## Uqcc3 – Ubiquinol-cytochrome-c reductase complex assembly factor 3, Rattus norvegicus

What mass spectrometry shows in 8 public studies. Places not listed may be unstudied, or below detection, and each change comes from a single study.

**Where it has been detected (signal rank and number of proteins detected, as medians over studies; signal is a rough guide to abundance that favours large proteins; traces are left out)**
cardiomyocytes; rank 1600 of 4000 (1 study)
muscle; rank 990 of 1400 (1 study)
atrial cardiomyocytes; rank 2300 of 4400 (1 study)
heart; rank 3400 of 6400 (3 studies, 2800 to 4300)
left ventricle; rank 3600 of 5400 (1 study)
right ventricle; rank 3700 of 5300 (1 study)

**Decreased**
Tbx18 transduction vs GFP transduction — neonatal rat ventricular myocytes in culture — 1.5x (n=5)

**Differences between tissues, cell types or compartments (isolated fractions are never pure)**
skeletal muscle vs liver, both fresh frozen — Rattus norvegicus — 2.7x higher (n=4)